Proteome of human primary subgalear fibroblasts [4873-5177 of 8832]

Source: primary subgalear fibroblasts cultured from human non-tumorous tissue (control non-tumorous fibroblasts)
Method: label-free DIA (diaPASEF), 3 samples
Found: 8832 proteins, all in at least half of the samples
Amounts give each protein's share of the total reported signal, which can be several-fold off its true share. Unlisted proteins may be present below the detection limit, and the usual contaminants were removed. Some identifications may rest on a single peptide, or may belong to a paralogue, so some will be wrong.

| Gene | Protein | Amount (ppm) |
| --- | --- | --- |
| SCO2 | Protein SCO2 homolog, mitochondrial | 19 |
| KIF3A | Kinesin-like protein KIF3A | 19 |
| SPTLC2 | Serine palmitoyltransferase 2 | 19 |
| C7orf25 | UPF0415 protein C7orf25 | 19 |
| CDKN2B | Cyclin-dependent kinase 4 inhibitor B | 19 |
| UTP18 | U3 small nucleolar RNA-associated protein 18 homolog | 19 |
| RAMAC | RNA guanine-N7 methyltransferase activating subunit | 19 |
| KRI1 | Protein KRI1 homolog | 19 |
| L2HGDH | L-2-hydroxyglutarate dehydrogenase, mitochondrial | 19 |
| AAR2 | Protein AAR2 homolog | 19 |
| ABCB10 | ATP-binding cassette sub-family B member 10, mitochondrial | 19 |
| RBM6 | RNA-binding protein 6 | 19 |
| MMAA | Methylmalonic aciduria type A protein, mitochondrial | 19 |
| ZFP36L2 | mRNA decay activator protein ZFP36L2 | 19 |
| NCKIPSD | NCK-interacting protein with SH3 domain | 19 |
| ATG13 | Autophagy-related protein 13 | 19 |
| DHRSX | Polyprenol dehydrogenase | 19 |
| POLR2H | DNA-directed RNA polymerases I, II, and III subunit RPABC3 | 19 |
| MITF | Microphthalmia-associated transcription factor | 19 |
| CDC27 | Cell division cycle protein 27 homolog | 19 |
| USP16 | Ubiquitin carboxyl-terminal hydrolase 16 | 19 |
| PCMTD1 | Protein-L-isoaspartate O-methyltransferase domain-containing protein 1 | 19 |
| KIAA0586 | Protein TALPID3 | 19 |
| CRTC2 | CREB-regulated transcription coactivator 2 | 19 |
| CWC27 | Spliceosome-associated protein CWC27 homolog | 19 |
| B3GLCT | Beta-1,3-glucosyltransferase | 19 |
| TMEM11 | Transmembrane protein 11, mitochondrial | 19 |
| SERAC1 | Protein SERAC1 | 19 |
| MLH1 | DNA mismatch repair protein Mlh1 | 19 |
| DALRD3 | DALR anticodon-binding domain-containing protein 3 | 19 |
| UNC119B | Protein unc-119 homolog B | 19 |
| MRPS15 | Small ribosomal subunit protein uS15m | 19 |
| FOXRED1 | FAD-dependent oxidoreductase domain-containing protein 1 | 19 |
| WDR35 | WD repeat-containing protein 35 | 19 |
| SIGMAR1 | Sigma non-opioid intracellular receptor 1 | 19 |
| RIGI | Antiviral innate immune response receptor RIG-I | 19 |
| PIK3IP1 | Phosphoinositide-3-kinase-interacting protein 1 | 19 |
| BST2 | Bone marrow stromal antigen 2 | 19 |
| SLC25A51 | Mitochondrial nicotinamide adenine dinucleotide transporter SLC25A51 | 19 |
| TXNDC15 | Thioredoxin domain-containing protein 15 | 19 |
| PALS1 | Protein PALS1 | 19 |
| ARB2A | Cotranscriptional regulator ARB2A | 19 |
| POLR2I | DNA-directed RNA polymerase II subunit RPB9 | 19 |
| STARD3 | StAR-related lipid transfer protein 3 | 19 |
| PLD1 | Phospholipase D1 | 19 |
| ATP5F1E/ATP5F1EP2 | ATP synthase F(1) complex subunit epsilon, mitochondrial | 19 |
| ENPP6 | Glycerophosphocholine cholinephosphodiesterase ENPP6 | 19 |
| GORASP1 | Golgi reassembly-stacking protein 1 | 19 |
| TBC1D7 | TBC1 domain family member 7 | 19 |
| ROR1 | Inactive tyrosine-protein kinase transmembrane receptor ROR1 | 19 |
| DNAJC19 | Mitochondrial import inner membrane translocase subunit TIM14 | 19 |
| ABCD1 | ATP-binding cassette sub-family D member 1 | 19 |
| SMARCD2 | SWI/SNF-related matrix-associated actin-dependent regulator of chromatin subfamily D member 2 | 19 |
| PPHLN1 | Periphilin-1 | 18 |
| FMN2 | Formin-2 | 18 |
| POLR2L | DNA-directed RNA polymerases I, II, and III subunit RPABC5 | 18 |
| STK11IP | Serine/threonine-protein kinase 11-interacting protein | 18 |
| ACYP2 | Acylphosphatase-2 | 18 |
| ORMDL1 | ORM1-like protein 1 | 18 |
| CTSF | Cathepsin F | 18 |
| TULP3 | Tubby-related protein 3 | 18 |
| COL14A1 | Collagen alpha-1(XIV) chain | 18 |
| GNG2 | Guanine nucleotide-binding protein G(I)/G(S)/G(O) subunit gamma-2 | 18 |
| TUBGCP6 | Gamma-tubulin complex component 6 | 18 |
| IQGAP2 | Ras GTPase-activating-like protein IQGAP2 | 18 |
| PLGRKT | Plasminogen receptor (KT) | 18 |
| ZYG11B | Protein zyg-11 homolog B | 18 |
| PRG4 | Proteoglycan 4 | 18 |
| SLC67A1 | Solute carrier family 67 member A1 | 18 |
| PPP1R11 | E3 ubiquitin-protein ligase PPP1R11 | 18 |
| PTPRK | Receptor-type tyrosine-protein phosphatase kappa | 18 |
| ACAD8 | Isobutyryl-CoA dehydrogenase, mitochondrial | 18 |
| ZC3H11B | Zinc finger CCCH domain-containing protein 11B | 18 |
| YY1 | Transcriptional repressor protein YY1 | 18 |
| RBMXL1 | RNA binding motif protein, X-linked-like-1 | 18 |
| FIBP | Acidic fibroblast growth factor intracellular-binding protein | 18 |
| KLF4 | Krueppel-like factor 4 | 18 |
| ATP8B2 | Phospholipid-transporting ATPase ID | 18 |
| NUBPL | Iron-sulfur cluster transfer protein NUBPL | 18 |
| WDR47 | WD repeat-containing protein 47 | 18 |
| PAFAH2 | Platelet-activating factor acetylhydrolase 2, cytoplasmic | 18 |
| IQSEC1 | IQ motif and SEC7 domain-containing protein 1 | 18 |
| P4HTM | Transmembrane prolyl 4-hydroxylase | 18 |
| UTP4 | U3 small nucleolar RNA-associated protein 4 homolog | 18 |
| UBAP2 | Ubiquitin-associated protein 2 | 18 |
| EGLN1 | Egl nine homolog 1 | 18 |
| NUDT18 | 8-oxo-dGDP phosphatase NUDT18 | 18 |
| RNF167 | E3 ubiquitin-protein ligase RNF167 | 18 |
| HLCS | Biotin--protein ligase | 18 |
| ZC3H7A | Zinc finger CCCH domain-containing protein 7A | 18 |
| TRAF6 | TNF receptor-associated factor 6 | 18 |
| KIAA1191 | Putative monooxygenase p33MONOX | 18 |
| MT-CYB | Cytochrome b | 18 |
| INTS3 | Integrator complex subunit 3 | 18 |
| ENOSF1 | Mitochondrial enolase superfamily member 1 | 18 |
| ENSA | Alpha-endosulfine | 18 |
| PLPPR2 | Phospholipid phosphatase-related protein type 2 | 18 |
| CES1 | Liver carboxylesterase 1 | 18 |
| FBXW5 | F-box/WD repeat-containing protein 5 | 18 |
| SLC25A17 | Peroxisomal membrane protein PMP34 | 18 |
| SLC39A6 | Zinc transporter ZIP6 | 18 |
| SLC35B3 | Adenosine 3'-phospho 5'-phosphosulfate transporter 2 | 18 |
| CAMK1D | Calcium/calmodulin-dependent protein kinase type 1D | 18 |
| FAM210B | Protein FAM210B, mitochondrial | 18 |
| AGFG2 | Arf-GAP domain and FG repeat-containing protein 2 | 18 |
| EPHB4 | Ephrin type-B receptor 4 | 18 |
| OCLN | Occludin | 18 |
| GIGYF1 | GRB10-interacting GYF protein 1 | 18 |
| BRD4 | Bromodomain-containing protein 4 | 18 |
| WBP11 | WW domain-binding protein 11 | 18 |
| NHEJ1 | Non-homologous end-joining factor 1 | 18 |
| CRELD2 | Protein disulfide isomerase CRELD2 | 18 |
| MECR | Enoyl-[acyl-carrier-protein] reductase, mitochondrial | 18 |
| CDK7 | Cyclin-dependent kinase 7 | 18 |
| PRPF39 | Pre-mRNA-processing factor 39 | 18 |
| CDK2 | Cyclin-dependent kinase 2 | 18 |
| NID2 | Nidogen-2 | 18 |
| GLUD2 | Glutamate dehydrogenase 2, mitochondrial | 18 |
| SDR39U1 | Epimerase family protein SDR39U1 | 18 |
| ATL2 | Atlastin-2 | 18 |
| GINM1 | Glycoprotein integral membrane protein 1 | 18 |
| DNPH1 | 5-hydroxymethyl-dUMP N-hydrolase | 18 |
| SELENOO | Protein adenylyltransferase SelO, mitochondrial | 18 |
| MTA1 | Metastasis-associated protein MTA1 | 18 |
| TPST2 | Protein-tyrosine sulfotransferase 2 | 18 |
| AUH | Methylglutaconyl-CoA hydratase, mitochondrial | 18 |
| RCL1 | RNA 3'-terminal phosphate cyclase-like protein | 18 |
| KIF1B | Kinesin-like protein KIF1B | 18 |
| GALNT16 | Polypeptide N-acetylgalactosaminyltransferase 16 | 18 |
| EXT1 | Exostosin-1 | 18 |
| SEPTIN5 | Septin-5 | 18 |
| PAK1IP1 | p21-activated protein kinase-interacting protein 1 | 18 |
| UBE3B | Ubiquitin-protein ligase E3B | 18 |
| CEP44 | Centrosomal protein of 44 kDa | 18 |
| NOC4L | Nucleolar complex protein 4 homolog | 18 |
| TRMT61A | tRNA (adenine(58)-N(1))-methyltransferase catalytic subunit TRMT61A | 18 |
| GTF3C4 | General transcription factor 3C polypeptide 4 | 18 |
| NAA38 | N-alpha-acetyltransferase 38, NatC auxiliary subunit | 18 |
| PHF5A | PHD finger-like domain-containing protein 5A | 18 |
| AP5S1 | AP-5 complex subunit sigma-1 | 18 |
| TARS3 | Threonine--tRNA ligase 2, cytoplasmic | 18 |
| RTN4IP1 | NAD(P)H oxidoreductase RTN4IP1, mitochondrial | 18 |
| CHDH | Choline dehydrogenase, mitochondrial | 18 |
| RPP38 | Ribonuclease P protein subunit p38 | 18 |
| GCDH | Glutaryl-CoA dehydrogenase, mitochondrial | 18 |
| HYCC2 | Hyccin 2 | 18 |
| THNSL2 | Threonine synthase-like 2 | 18 |
| USP13 | Ubiquitin carboxyl-terminal hydrolase 13 | 18 |
| ZNF622 | Cytoplasmic 60S subunit biogenesis factor ZNF622 | 18 |
| MRPS10 | Small ribosomal subunit protein uS10m | 18 |
| STX16 | Syntaxin-16 | 18 |
| UNC13B | Protein unc-13 homolog B | 18 |
| TAOK2 | Serine/threonine-protein kinase TAO2 | 18 |
| LYAR | Cell growth-regulating nucleolar protein | 18 |
| AKTIP | AKT-interacting protein | 18 |
| ATG16L1 | Autophagy-related protein 16-1 | 18 |
| HSF1 | Heat shock factor protein 1 | 18 |
| TANGO6 | Transport and Golgi organization protein 6 homolog | 18 |
| GALNT4 | Polypeptide N-acetylgalactosaminyltransferase 4 | 18 |
| TFIP11 | Tuftelin-interacting protein 11 | 18 |
| DNAJB6 | DnaJ homolog subfamily B member 6 | 18 |
| LRBA | Lipopolysaccharide-responsive and beige-like anchor protein | 18 |
| MRPL17 | Large ribosomal subunit protein bL17m | 18 |
| STON1 | Stonin-1 | 18 |
| ATG101 | Autophagy-related protein 101 | 18 |
| RAB24 | Ras-related protein Rab-24 | 18 |
| AKAP13 | A-kinase anchor protein 13 | 18 |
| MSRB2 | Methionine-R-sulfoxide reductase B2, mitochondrial | 18 |
| KRT19 | Keratin, type I cytoskeletal 19 | 18 |
| COL5A1 | Collagen alpha-1(V) chain | 18 |
| GPR107 | Protein GPR107 | 18 |
| UHRF2 | E3 ubiquitin-protein ligase UHRF2 | 18 |
| SPIRE1 | Protein spire homolog 1 | 18 |
| SLC15A3 | Solute carrier family 15 member 3 | 18 |
| COQ8B | Atypical kinase COQ8B, mitochondrial | 18 |
| TNIP1 | TNFAIP3-interacting protein 1 | 18 |
| IRF2BP2 | Interferon regulatory factor 2-binding protein 2 | 18 |
| MRPL30 | Large ribosomal subunit protein uL30m | 18 |
| COQ6 | Ubiquinone biosynthesis monooxygenase COQ6, mitochondrial | 18 |
| TRMT11 | tRNA (guanine(10)-N(2))-methyltransferase TRMT11 | 18 |
| XRCC4 | DNA repair protein XRCC4 | 18 |
| PPP1R37 | Protein phosphatase 1 regulatory subunit 37 | 18 |
| COA6 | Cytochrome c oxidase assembly factor 6 homolog | 18 |
| PPP2R5B | Serine/threonine-protein phosphatase 2A 56 kDa regulatory subunit beta isoform | 18 |
| DRAP1 | Dr1-associated corepressor | 18 |
| FILIP1L | Filamin A-interacting protein 1-like | 18 |
| IRS2 | Insulin receptor substrate 2 | 18 |
| PIH1D1 | PIH1 domain-containing protein 1 | 18 |
| BID | BH3-interacting domain death agonist | 17 |
| NOA1 | Nitric oxide-associated protein 1 | 17 |
| ALKBH5 | RNA demethylase ALKBH5 | 17 |
| TAF7 | Transcription initiation factor TFIID subunit 7 | 17 |
| TGFBR2 | TGF-beta receptor type-2 | 17 |
| SMARCA1 | SWI/SNF-related matrix-associated actin-dependent regulator of chromatin subfamily A member 1 | 17 |
| BORCS6 | BLOC-1-related complex subunit 6 | 17 |
| ST7 | Suppressor of tumorigenicity 7 protein | 17 |
| PARD3 | Partitioning defective 3 homolog | 17 |
| APOE | Apolipoprotein E | 17 |
| MORF4L1 | Mortality factor 4-like protein 1 | 17 |
| RBSN | Rabenosyn-5 | 17 |
| HARS2 | Histidine--tRNA ligase, mitochondrial | 17 |
| SLC38A1 | Sodium-coupled neutral amino acid symporter 1 | 17 |
| ISYNA1 | Inositol-3-phosphate synthase 1 | 17 |
| AGPAT4 | 1-acyl-sn-glycerol-3-phosphate acyltransferase delta | 17 |
| CAPS | Calcyphosin | 17 |
| D2HGDH | D-2-hydroxyglutarate dehydrogenase, mitochondrial | 17 |
| SYTL2 | Synaptotagmin-like protein 2 | 17 |
| DHX37 | Probable ATP-dependent RNA helicase DHX37 | 17 |
| GYG2 | Glycogenin-2 | 17 |
| LBR | Delta(14)-sterol reductase LBR | 17 |
| UST | Uronyl 2-sulfotransferase | 17 |
| LMF2 | Lipase maturation factor 2 | 17 |
| EXOSC10 | Exosome complex component 10 | 17 |
| SNUPN | Snurportin-1 | 17 |
| NKIRAS1 | NF-kappa-B inhibitor-interacting Ras-like protein 1 | 17 |
| C1orf21 | Uncharacterized protein C1orf21 | 17 |
| TMEM259 | Membralin | 17 |
| SPPL2B | Signal peptide peptidase-like 2B | 17 |
| BLOC1S3 | Biogenesis of lysosome-related organelles complex 1 subunit 3 | 17 |
| TIMM10B | Mitochondrial import inner membrane translocase subunit Tim10 B | 17 |
| NELFA | Negative elongation factor A | 17 |
| ASDURF | ASNSD1 upstream open reading frame protein | 17 |
| NCK2 | Cytoplasmic protein NCK2 | 17 |
| WNT5B | Protein Wnt-5b | 17 |
| ANKLE2 | Ankyrin repeat and LEM domain-containing protein 2 | 17 |
| AUP1 | Lipid droplet-regulating VLDL assembly factor AUP1 | 17 |
| DCK | Deoxycytidine kinase | 17 |
| PPCDC | Phosphopantothenoylcysteine decarboxylase | 17 |
| TMEM41A | Transmembrane protein 41A | 17 |
| TMEM87B | Transmembrane protein 87B | 17 |
| SETDB2 | Histone-lysine N-methyltransferase SETDB2 | 17 |
| KIT | Mast/stem cell growth factor receptor Kit | 17 |
| SMDT1 | Essential MCU regulator, mitochondrial | 17 |
| SMNDC1 | Survival of motor neuron-related-splicing factor 30 | 17 |
| MYH4 | Myosin-4 | 17 |
| MAPKAPK3 | MAP kinase-activated protein kinase 3 | 17 |
| MTHFR | Methylenetetrahydrofolate reductase (NADPH) | 17 |
| GALNT10 | Polypeptide N-acetylgalactosaminyltransferase 10 | 17 |
| POLR2D | DNA-directed RNA polymerase II subunit RPB4 | 17 |
| ATG12 | Ubiquitin-like protein ATG12 | 17 |
| SAP30BP | SAP30-binding protein | 17 |
| DUSP12 | Dual specificity protein phosphatase 12 | 17 |
| GASK1B | Golgi-associated kinase 1B | 17 |
| UNC93B1 | Protein unc-93 homolog B1 | 17 |
| CIAO3 | Cytosolic iron-sulfur assembly component 3 | 17 |
| NAGPA | N-acetylglucosamine-1-phosphodiester alpha-N-acetylglucosaminidase | 17 |
| CHCHD1 | Small ribosomal subunit protein mS37 | 17 |
| ZBTB40 | Zinc finger and BTB domain-containing protein 40 | 17 |
| CTBS | Di-N-acetylchitobiase | 17 |
| OLFML2A | Olfactomedin-like protein 2A | 17 |
| MAEA | E3 ubiquitin-protein transferase MAEA | 17 |
| UBOX5 | RING finger protein 37 | 17 |
| EBF3 | Transcription factor COE3 | 17 |
| KTI12 | Protein KTI12 homolog | 17 |
| NOP9 | Nucleolar protein 9 | 17 |
| VMA12 | Vacuolar ATPase assembly protein VMA12 | 17 |
| MICAL2 | [F-actin]-monooxygenase MICAL2 | 17 |
| TSPYL1 | Testis-specific Y-encoded-like protein 1 | 17 |
| DHX57 | Putative ATP-dependent RNA helicase DHX57 | 17 |
| TMBIM6 | Bax inhibitor 1 | 17 |
| MCC | Colorectal mutant cancer protein | 17 |
| RBM27 | RNA-binding protein 27 | 17 |
| TTC27 | Tetratricopeptide repeat protein 27 | 17 |
| HINT3 | Adenosine 5'-monophosphoramidase HINT3 | 17 |
| TEAD1 | Transcriptional enhancer factor TEF-1 | 17 |
| RAB30 | Ras-related protein Rab-30 | 17 |
| DCTPP1 | dCTP pyrophosphatase 1 | 17 |
| CCM2 | Cerebral cavernous malformations 2 protein | 17 |
| RBM34 | RNA-binding protein 34 | 17 |
| TBC1D8 | TBC1 domain family member 8 | 17 |
| BSDC1 | BSD domain-containing protein 1 | 17 |
| LHFPL2 | LHFPL tetraspan subfamily member 2 protein | 17 |
| UTP3 | Something about silencing protein 10 | 17 |
| NFIA | Nuclear factor 1 A-type | 17 |
| RALGAPB | Ral GTPase-activating protein subunit beta | 17 |
| TBC1D10A | TBC1 domain family member 10A | 17 |
| MTX3 | Metaxin-3 | 17 |
| ADPRH | ADP-ribosylhydrolase ARH1 | 17 |
| DPF2 | Zinc finger protein ubi-d4 | 17 |
| TIA1 | Cytotoxic granule associated RNA binding protein TIA1 | 17 |
| ZEB2 | Zinc finger E-box-binding homeobox 2 | 17 |
| SCRN2 | Secernin-2 | 17 |
| MBNL2 | Muscleblind-like protein 2 | 17 |
| RSRC2 | Arginine/serine-rich coiled-coil protein 2 | 17 |
| SPAG17 | Sperm-associated antigen 17 | 17 |
| COLEC12 | Collectin-12 | 17 |
| MYO10 | Unconventional myosin-X | 17 |
| RRP9 | U3 small nucleolar RNA-interacting protein 2 | 17 |
| CASTOR2 | Cytosolic arginine sensor for mTORC1 subunit 2 | 17 |
| MRPL14 | Large ribosomal subunit protein uL14m | 17 |
| SNRNP27 | U4/U6.U5 small nuclear ribonucleoprotein 27 kDa protein | 17 |
| GTF2H3 | General transcription factor IIH subunit 3 | 17 |
| GGH | Gamma-glutamyl hydrolase | 17 |
| CRELD1 | Protein disulfide isomerase CRELD1 | 17 |
| GPATCH8 | G patch domain-containing protein 8 | 17 |
| HHIPL2 | HHIP-like protein 2 | 17 |
| CIAO2A | Cytosolic iron-sulfur assembly component 2A | 17 |
| ABCA6 | ATP-binding cassette sub-family A member 6 | 17 |
| EDEM3 | ER degradation-enhancing alpha-mannosidase-like protein 3 | 17 |
| TBL1X | F-box-like/WD repeat-containing protein TBL1X | 17 |
| CENPB | Major centromere autoantigen B | 17 |
| DDHD2 | Triacylglycerol hydrolase DDHD2 | 17 |
| INPP5A | Inositol polyphosphate-5-phosphatase A | 17 |
| TTPAL | Alpha-tocopherol transfer protein-like | 17 |
| STX6 | Syntaxin-6 | 17 |